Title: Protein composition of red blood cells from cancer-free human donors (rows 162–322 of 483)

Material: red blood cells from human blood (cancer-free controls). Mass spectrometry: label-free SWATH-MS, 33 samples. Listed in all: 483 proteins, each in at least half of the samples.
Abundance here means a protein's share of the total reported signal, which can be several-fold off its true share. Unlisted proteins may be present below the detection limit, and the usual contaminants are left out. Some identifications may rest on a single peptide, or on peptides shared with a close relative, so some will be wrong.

{"Symbol": "RP2", "Amount (ppm)": 91}
{"Symbol": "CALR", "Amount (ppm)": 90}
{"Symbol": "CS", "Amount (ppm)": 89}
{"Symbol": "P4HB", "Amount (ppm)": 89}
{"Symbol": "PGAM4", "Amount (ppm)": 89}
{"Symbol": "NUTF2", "Amount (ppm)": 86}
{"Symbol": "TKT", "Amount (ppm)": 86}
{"Symbol": "PDIA3", "Amount (ppm)": 84}
{"Symbol": "ELANE", "Amount (ppm)": 83}
{"Symbol": "ANXA7", "Amount (ppm)": 82}
{"Symbol": "BPI", "Amount (ppm)": 82}
{"Symbol": "MIF", "Amount (ppm)": 78}
{"Symbol": "SOD2", "Amount (ppm)": 78}
{"Symbol": "PFN1", "Amount (ppm)": 78}
{"Symbol": "PSMA1", "Amount (ppm)": 77}
{"Symbol": "RTN4", "Amount (ppm)": 77}
{"Symbol": "CCT5", "Amount (ppm)": 75}
{"Symbol": "ADSL", "Amount (ppm)": 75}
{"Symbol": "PSMA2", "Amount (ppm)": 75}
{"Symbol": "RAB8A", "Amount (ppm)": 75}
{"Symbol": "CD47", "Amount (ppm)": 74}
{"Symbol": "CCT4", "Amount (ppm)": 74}
{"Symbol": "ACP1", "Amount (ppm)": 73}
{"Symbol": "CD55", "Amount (ppm)": 73}
{"Symbol": "RAP2B", "Amount (ppm)": 72}
{"Symbol": "FN3K", "Amount (ppm)": 71}
{"Symbol": "YWHAE", "Amount (ppm)": 71}
{"Symbol": "GP1BA", "Amount (ppm)": 69}
{"Symbol": "PGD", "Amount (ppm)": 69}
{"Symbol": "LCP1", "Amount (ppm)": 68}
{"Symbol": "PPBP", "Amount (ppm)": 68}
{"Symbol": "HSPD1", "Amount (ppm)": 67}
{"Symbol": "F11R", "Amount (ppm)": 66}
{"Symbol": "MMRN1", "Amount (ppm)": 66}
{"Symbol": "TAGLN2", "Amount (ppm)": 66}
{"Symbol": "HSP90AB1", "Amount (ppm)": 65}
{"Symbol": "GSTP1", "Amount (ppm)": 64}
{"Symbol": "ITGB1", "Amount (ppm)": 64}
{"Symbol": "F13A1", "Amount (ppm)": 63}
{"Symbol": "CAP1", "Amount (ppm)": 63}
{"Symbol": "F5", "Amount (ppm)": 62}
{"Symbol": "MTPN", "Amount (ppm)": 62}
{"Symbol": "ST13", "Amount (ppm)": 62}
{"Symbol": "PRTN3", "Amount (ppm)": 61}
{"Symbol": "RAB27B", "Amount (ppm)": 59}
{"Symbol": "OLFM4", "Amount (ppm)": 59}
{"Symbol": "MNDA", "Amount (ppm)": 59}
{"Symbol": "PF4", "Amount (ppm)": 59}
{"Symbol": "TCP1", "Amount (ppm)": 58}
{"Symbol": "DPP3", "Amount (ppm)": 58}
{"Symbol": "GNB2", "Amount (ppm)": 57}
{"Symbol": "ABCB6", "Amount (ppm)": 57}
{"Symbol": "PDIA6", "Amount (ppm)": 57}
{"Symbol": "S100A8", "Amount (ppm)": 56}
{"Symbol": "UBE2V1", "Amount (ppm)": 56}
{"Symbol": "PSMF1", "Amount (ppm)": 56}
{"Symbol": "PTGS1", "Amount (ppm)": 55}
{"Symbol": "ATIC", "Amount (ppm)": 55}
{"Symbol": "TREML1", "Amount (ppm)": 55}
{"Symbol": "RAD23A", "Amount (ppm)": 54}
{"Symbol": "S100A9", "Amount (ppm)": 54}
{"Symbol": "DNPH1", "Amount (ppm)": 54}
{"Symbol": "C3", "Amount (ppm)": 53}
{"Symbol": "PSME2", "Amount (ppm)": 53}
{"Symbol": "TPM3", "Amount (ppm)": 53}
{"Symbol": "LMTK3", "Amount (ppm)": 53}
{"Symbol": "CORO1C", "Amount (ppm)": 51}
{"Symbol": "VDAC3", "Amount (ppm)": 51}
{"Symbol": "PSME1", "Amount (ppm)": 51}
{"Symbol": "ESD", "Amount (ppm)": 50}
{"Symbol": "CORO1A", "Amount (ppm)": 50}
{"Symbol": "PSMB6", "Amount (ppm)": 50}
{"Symbol": "SKP1", "Amount (ppm)": 50}
{"Symbol": "PSMA5", "Amount (ppm)": 48}
{"Symbol": "TPM4", "Amount (ppm)": 47}
{"Symbol": "HSP90AA1", "Amount (ppm)": 46}
{"Symbol": "HP", "Amount (ppm)": 45}
{"Symbol": "YWHAQ", "Amount (ppm)": 45}
{"Symbol": "RAB1B", "Amount (ppm)": 45}
{"Symbol": "GYPC", "Amount (ppm)": 44}
{"Symbol": "CAPZA1", "Amount (ppm)": 44}
{"Symbol": "GPD2", "Amount (ppm)": 44}
{"Symbol": "PAFAH1B2", "Amount (ppm)": 43}
{"Symbol": "USP5", "Amount (ppm)": 43}
{"Symbol": "EPX", "Amount (ppm)": 43}
{"Symbol": "CAPZB", "Amount (ppm)": 43}
{"Symbol": "CYBB", "Amount (ppm)": 42}
{"Symbol": "AK2", "Amount (ppm)": 42}
{"Symbol": "EEF2", "Amount (ppm)": 42}
{"Symbol": "TUBA1B", "Amount (ppm)": 42}
{"Symbol": "ACTR3", "Amount (ppm)": 41}
{"Symbol": "SH3BGRL", "Amount (ppm)": 41}
{"Symbol": "VIM", "Amount (ppm)": 41}
{"Symbol": "CD59", "Amount (ppm)": 40}
{"Symbol": "CCT6A", "Amount (ppm)": 39}
{"Symbol": "ENO2", "Amount (ppm)": 39}
{"Symbol": "TUBA4A", "Amount (ppm)": 39}
{"Symbol": "ARHGDIB", "Amount (ppm)": 38}
{"Symbol": "H1-3", "Amount (ppm)": 38}
{"Symbol": "RMND5B", "Amount (ppm)": 38}
{"Symbol": "POTEJ", "Amount (ppm)": 38}
{"Symbol": "CCT7", "Amount (ppm)": 38}
{"Symbol": "RPN1", "Amount (ppm)": 38}
{"Symbol": "CLIC1", "Amount (ppm)": 37}
{"Symbol": "MYL12A", "Amount (ppm)": 37}
{"Symbol": "RACK1", "Amount (ppm)": 37}
{"Symbol": "HK1", "Amount (ppm)": 37}
{"Symbol": "RNASE3", "Amount (ppm)": 36}
{"Symbol": "HSP90B1", "Amount (ppm)": 36}
{"Symbol": "MGAM", "Amount (ppm)": 36}
{"Symbol": "ERMAP", "Amount (ppm)": 36}
{"Symbol": "GNAQ", "Amount (ppm)": 35}
{"Symbol": "ACO2", "Amount (ppm)": 35}
{"Symbol": "PGLS", "Amount (ppm)": 35}
{"Symbol": "A2M", "Amount (ppm)": 35}
{"Symbol": "EIF4A1", "Amount (ppm)": 35}
{"Symbol": "NPM1", "Amount (ppm)": 35}
{"Symbol": "RUVBL1", "Amount (ppm)": 35}
{"Symbol": "CAVIN2", "Amount (ppm)": 35}
{"Symbol": "PSMB5", "Amount (ppm)": 35}
{"Symbol": "MPST", "Amount (ppm)": 34}
{"Symbol": "ORM1", "Amount (ppm)": 34}
{"Symbol": "CNP", "Amount (ppm)": 34}
{"Symbol": "CHI3L1", "Amount (ppm)": 34}
{"Symbol": "TPP1", "Amount (ppm)": 34}
{"Symbol": "GPI", "Amount (ppm)": 34}
{"Symbol": "FCN1", "Amount (ppm)": 33}
{"Symbol": "LXN", "Amount (ppm)": 33}
{"Symbol": "ACTR1A", "Amount (ppm)": 31}
{"Symbol": "ARF3", "Amount (ppm)": 31}
{"Symbol": "LTK", "Amount (ppm)": 31}
{"Symbol": "IGKV3-20", "Amount (ppm)": 31}
{"Symbol": "ATP2B4", "Amount (ppm)": 30}
{"Symbol": "ACKR1", "Amount (ppm)": 29}
{"Symbol": "HNRNPA1", "Amount (ppm)": 29}
{"Symbol": "RDX", "Amount (ppm)": 28}
{"Symbol": "PSMD5", "Amount (ppm)": 28}
{"Symbol": "ARPC4", "Amount (ppm)": 27}
{"Symbol": "ACTBL2", "Amount (ppm)": 27}
{"Symbol": "HLA-B", "Amount (ppm)": 27}
{"Symbol": "HBG2", "Amount (ppm)": 27}
{"Symbol": "HSPB1", "Amount (ppm)": 26}
{"Symbol": "PLP2", "Amount (ppm)": 26}
{"Symbol": "LGALS3", "Amount (ppm)": 26}
{"Symbol": "CD44", "Amount (ppm)": 26}
{"Symbol": "NME1", "Amount (ppm)": 25}
{"Symbol": "BST1", "Amount (ppm)": 25}
{"Symbol": "ATP1A1", "Amount (ppm)": 25}
{"Symbol": "BCAM", "Amount (ppm)": 25}
{"Symbol": "RTN1", "Amount (ppm)": 25}
{"Symbol": "C4A", "Amount (ppm)": 24}
{"Symbol": "MDH2", "Amount (ppm)": 24}
{"Symbol": "TMEM33", "Amount (ppm)": 24}
{"Symbol": "VNN2", "Amount (ppm)": 23}
{"Symbol": "STX7", "Amount (ppm)": 23}
{"Symbol": "PPP1R7", "Amount (ppm)": 23}
{"Symbol": "FH", "Amount (ppm)": 23}
{"Symbol": "RPS5", "Amount (ppm)": 23}
{"Symbol": "CEP290", "Amount (ppm)": 23}
{"Symbol": "H4C1", "Amount (ppm)": 22}
{"Symbol": "RSU1", "Amount (ppm)": 22}